**Runt-related transcription factor 2 (RUNX2) in Homo sapiens [Q13950]**

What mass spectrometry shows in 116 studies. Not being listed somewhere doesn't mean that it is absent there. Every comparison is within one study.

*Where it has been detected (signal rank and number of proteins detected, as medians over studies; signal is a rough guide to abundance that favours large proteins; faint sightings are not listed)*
* JJN-3 cells; rank 2400 of 8400 (1 study)
* NCI-H292 cells; rank 2000 of 6000 (1 study)
* parietal cortex; rank 1600 of 3700 (1 study)
* NCI-H929 cells; rank 2500 of 8500 (1 study)
* granulosa cells; rank 2200 of 5700 (1 study)
* CD8+ T cell clones; rank 1600 of 2800 (1 study)
* frontal cortex; rank 1900 of 3700 (1 study)
* AML blasts; rank 2400 of 5800 (2 studies, 1400 to 3500)
* SNU-387 cells; rank 2600 of 6300 (2 studies, 2500 to 2700)
* MM.1S cells; rank 2500 of 5900 (7 studies, 1000 to 3400)
* HMC3 cells; rank 2900 of 8100 (2 studies, 2500 to 3400)
* THP-1 cells (Homo sapiens with Semliki Forest virus); rank 2300 of 4900 (1 study)
* OPM-2 cells; rank 3000 of 8100 (1 study)
* HL-60 cells; rank 2400 of 5400 (3 studies, 1700 to 2600)
* OCI-AML3 cells; rank 2400 of 5100 (2 studies)
* LP-1 cells; rank 3200 of 8100 (1 study)
* MD55A3 cells; rank 3100 of 7700 (1 study)
* mesenchymal stem cells; rank 3000 of 6900 (2 studies, 2100 to 4000)
* CD8+ CAR-T cells; rank 3000 of 6400 (1 study)
* fibroblasts; rank 3300 of 7600 (1 study)
* SEM cells; rank 3500 of 8100 (1 study)
* KARPAS-45 cells; rank 2300 of 3400 (1 study)
* T cells; rank 2900 of 5400 (1 study)
* Mono-Mac-6 cells; rank 3100 of 6000 (1 study)
* SNU-423 cells; rank 3300 of 6600 (1 study)
* MM6 cells; rank 3100 of 5900 (1 study)
* astrocytes; rank 3100 of 5600 (1 study)
* DLD-1 cells; rank 3400 of 6600 (5 studies, 1700 to 5800)
* MOLM-13 cells; rank 3700 of 7600 (2 studies, 3400 to 3900)
* SW480 cells; rank 3500 of 6900 (5 studies, 2400 to 3900)
* leukemic stem/progenitor cells; rank 3800 of 7800 (1 study)
* MV4-11 cells; rank 3500 of 6700 (5 studies, 2800 to 3900)
* SD-1 cells; rank 3300 of 5700 (1 study)
* MDA-MB-231 cells; rank 3600 of 6600 (9 studies, middle half 3100 to 3700)
* MFM223 and MDA-MB-231 cells; rank 3700 of 6900 (1 study)
* U2OS cells; rank 4000 of 8000 (3 studies, 3000 to 5400)
* pancreatic tumor; rank 3900 of 7600 (1 study)
* HT-1080 cells; rank 4100 of 8500 (2 studies, 3800 to 4400)
* THP-1 macrophages; rank 3800 of 7100 (1 study)
* NB4 cells; rank 3500 of 6000 (1 study)
* proximal tubular epithelial cells; rank 3600 of 6400 (1 study)
* AML cells; rank 3300 of 5400 (2 studies, 2900 to 3700)
* iPSC-derived macrophages; rank 4400 of 9100 (1 study)
* AMO-1 cells; rank 3300 of 5300 (1 study)
* OCI-AML2 cells; rank 3600 of 6100 (1 study)
* astrocytes (Homo sapiens with Severe acute respiratory syndrome coronavirus 2); rank 3400 of 5600 (1 study)
* Hs 578T cells; rank 3500 of 5600 (2 studies)
* THP-1 cells; rank 3600 of 5900 (5 studies, 890 to 4800)
* astrocytes (Homo sapiens with Human immunodeficiency virus 1 with Severe acute respiratory syndrome coronavirus 2); rank 3500 of 5600 (1 study)
* T47D cells; rank 3300 of 4800 (1 study)
* peripheral blood AML blasts; rank 3600 of 5500 (1 study)
* peripheral blood leukemia cells; rank 3600 of 5600 (2 studies, 3500 to 3700)
* THP-1 macrophages (Homo sapiens with Vaccinia virus); rank 4100 of 7200 (1 study)
* DKFZ-BT66 cells; rank 3600 of 5700 (1 study)
* pleura; rank 3700 of 5500 (1 study)
* LPS141 cells; rank 4500 of 8200 (1 study)
* IMR-90 cells; rank 4300 of 7500 (1 study)
* fibroblasts (Homo sapiens with Human betaherpesvirus 5); rank 4100 of 6900 (1 study)
* mobilized peripheral blood CD34+ cells; rank 4600 of 8300 (1 study)
* RS4;11 cells; rank 3900 of 5800 (1 study)
* pancreatic cancer cells; rank 4100 of 6300 (1 study)
* RKO cells; rank 4400 of 7300 (1 study)
* U1 cells (Homo sapiens with Human immunodeficiency virus 1); rank 4200 of 6400 (1 study)
* U-937 cells; rank 4100 of 6100 (2 studies, 3900 to 4200)
* BT-549 cells; rank 4400 of 7000 (1 study)
* midbrain organoids; rank 4200 of 6300 (1 study)
* PSN1 cells; rank 5000 of 8900 (1 study)
* KG-1 cells; rank 4200 of 6000 (1 study)
* CD34+ hematopoietic stem/progenitor cells; rank 4500 of 7000 (1 study)
* LM2 cells; rank 4700 of 7400 (1 study)
* Hep3B2.1-7 cells; rank 4600 of 6600 (1 study)
* SK-MEL-147 cells; rank 5100 of 8000 (1 study)
* GAMG cells; rank 5000 of 7400 (1 study)
* BT-20 cells; rank 5400 of 8100 (1 study)
* PANC-1 cells; rank 5400 of 7800 (1 study)
* kidney tubular epithelial cells; rank 6000 of 9200 (1 study)
* PC-3 cells; rank 6200 of 9000 (1 study)

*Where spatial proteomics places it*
* chromatin; U2OS cells
* nucleus; NCI-H1975 cells
* cytosol; NCI-H2009 cells
* nucleus/chromatin; U2OS cells

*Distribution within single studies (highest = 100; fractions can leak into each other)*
* central nervous system cancer cell lines 100, bone cancer cell lines 92, haematopoietic and lymphoid cancer cell lines 69, autonomic ganglia cancer cell lines 62, down to prostate cancer cell lines 15
* HCC1143 cells 100, MDA-MB-157 cells 81, HCC38 cells 73, SUM149PT cells 72, down to CAL-51 cells 48
* OCI-AML3 cells 100, MM6 cells 59, Mono-Mac-6 cells 58, MM1 cells 52, down to THP-1 cells 11
* RPMI-7951 cells 100, SK-MEL-1 cells 75, A375 cells 28, G-361 cells 5, down to SK-MEL-3 cells 1
* ALL-PO cells 100, KOPN-8 cells 99, SEM cells 61, Kasumi-10 cells 59, down to MOLT-3 cells 7
* GIN28 cells 100, astrocytes 58, GIN8 cells 50, GIN31 cells 26

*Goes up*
* EBV infection (2 days) vs uninfected [primary B cells isolated from human peripheral blood and cultured]: 1.8× (n=3)
* EBV infection (4 days) vs uninfected [primary B cells isolated from human peripheral blood and cultured]: 1.3× (n=3)
* Torin vs DMSO [cultured human cells (FamB set)]: 1.8× (n=4)
* co-culture with MDA-MB-231 cells (24 h, Transwell) vs culture alone [human MCF7 breast cancer cells]: 1.4× (n=3)
* CPSF6 knockdown vs non-silencing control, both at 37 °C [human U-2 OS osteosarcoma cells]: 1.6× (n=4)

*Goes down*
* osteogenic induction for 14 days vs growth medium (day 0), mock control cells [human ASC/TERT1 adipose-derived mesenchymal stem cells carrying an empty vector]: 2.6× (n=3)
* osteogenic induction for 14 days vs growth medium (day 0), control shRNA cells [human ASC/TERT1 adipose-derived mesenchymal stem cells carrying a control shRNA vector]: 2.6× (n=3)
* covalent PIN1 inhibitor CL41 vs DMSO [cultured human cells]: 1.5× (n=2)
* covalent PIN1 inhibitor CL71 vs DMSO [cultured human cells]: 1.5× (n=2)
* 14 days on 2D polystyrene vs day 0 [CD34-positive hematopoietic stem cells from mobilized peripheral blood of healthy donors, expanded in vitro]: 1.6× (n=4)
* venetoclax-azacitidine resistant subline vs parental [human HL-60 acute myeloid leukemia cells]: 1.8× (n=4)
* 10 h (G2) vs 0 h after release from palbociclib arrest [human hTERT-RPE-1 cells synchronised with palbociclib]: 1.4× (n=2)
* 15 h (M/early G1) vs 0 h after release from palbociclib arrest [human hTERT-RPE-1 cells synchronised with palbociclib]: 1.3× (n=2)
* DMAG-17 (3 days) vs untreated [proliferative early-passage human IMR90 lung fibroblasts]: 2.2× (n=3)
* serum starvation (0.01% FBS, 1 day) vs complete medium [proliferative early-passage human IMR90 lung fibroblasts]: 1.5× (n=3)
* differentiation day 2 (48 h) vs proliferating myoblasts (day -1) [immortalized human KM155C25 skeletal muscle satellite cells]: 1.5× (n=3)
* differentiation day 3 (72 h) vs proliferating myoblasts (day -1) [immortalized human KM155C25 skeletal muscle satellite cells]: 1.9× (n=3)
* differentiation day 4 (96 h) vs proliferating myoblasts (day -1) [immortalized human KM155C25 skeletal muscle satellite cells]: 2× (n=3)
* large cell neuroendocrine carcinoma vs adenocarcinoma [early-stage non-small cell lung cancer tumours]: 1.3× (n=10)
* STARD7 shRNA knockdown vs control shRNA [human MCF7 breast cancer cells]: quantified only in control (n=3)
* palbociclib (7 days) vs DMSO, in serum-containing medium [human MDA-MB-231 breast cancer cells]: 2× (n=2)
* palbociclib (7 days) vs DMSO, serum-free medium for the last 24 h [human MDA-MB-231 breast cancer cells]: 1.8× (n=3)
* dexamethasone plus spironolactone 10 µM vs solvent control [human MM1.S multiple myeloma cells]: 1.7× (n=4)
* RMC-7977 (168 h) vs DMSO [human PANC-1 pancreatic cancer cells]: 3.2× (n=3)
* temozolomide for 3 days vs untreated [human U251 glioblastoma cells under continuous temozolomide treatment]: 2× (n=5)
* temozolomide for 6 days vs untreated [human U251 glioblastoma cells under continuous temozolomide treatment]: 2.9× (n=5)
* temozolomide for 10 days vs untreated [human U251 glioblastoma cells under continuous temozolomide treatment]: 4.3× (n=5)
* temozolomide for 13 days vs untreated [human U251 glioblastoma cells under continuous temozolomide treatment]: 2.1× (n=5)

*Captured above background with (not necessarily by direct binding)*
* AMANZI G RNA pull-down vs sense control RNA pull-down [RNA pull-downs from nuclear extract of human cultured cells]: quantified only in AMANZI G (n=3)
* PRICKLE2 miniTurboID vs miniTurboID alone [streptavidin pull-downs of biotinylated proteins from human HEK293 T-REx cells expressing miniTurboID-V5]: quantified only in PRICKLE2 bait (n=5)
* PRICKLE3 miniTurboID vs miniTurboID alone [streptavidin pull-downs of biotinylated proteins from human HEK293 T-REx cells expressing miniTurboID-V5]: quantified only in PRICKLE3 bait (n=5)
* C/EBPα p42-BirA vs BirA alone [neutravidin pull-downs of biotinylated proteins from human NB4 cells expressing BirA ligase]: 13× (n=8)
* C/EBPα p30-BirA vs BirA alone [neutravidin pull-downs of biotinylated proteins from human NB4 cells expressing BirA ligase]: 4.4× (n=4)
* JUN IP in DMSO-treated cells vs JUN IP in JUN-knockout cells [anti-JUN immunoprecipitates from nuclear extracts of human SAOS-2 cells]: quantified only in DMSO IP (n=4)

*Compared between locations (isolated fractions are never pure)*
* nucleus vs cytosol, resting cells [Homo sapiens CD4+ T cells]: 2.2× higher (n=3)

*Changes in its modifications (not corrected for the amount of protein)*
* S28 phosphorylation (Q13950): DYRK1B-SFB overexpression (doxycycline, 36 h) vs DYRK1B control line [human RPE1 epithelial cells]: 1.4× higher (n=2)
* S28 phosphorylation (Q13950): LB-100 (4 µM, 12 h) vs untreated [human SW-480 colorectal adenocarcinoma cells]: 1.7× lower (n=4)
* S28 phosphorylation (Q13950): MRTX1257 (72 h) vs DMSO [human SW837 colorectal cancer cells]: 1.4× lower (n=4)
* S294 phosphorylation (Q13950): 10% serum (10 min) vs untreated [human DLD-1 cells]: 130× higher (n=4)
* S340 phosphorylation (Q13950): 10% serum (10 min) vs untreated [human DLD-1 cells]: 42× higher (n=4)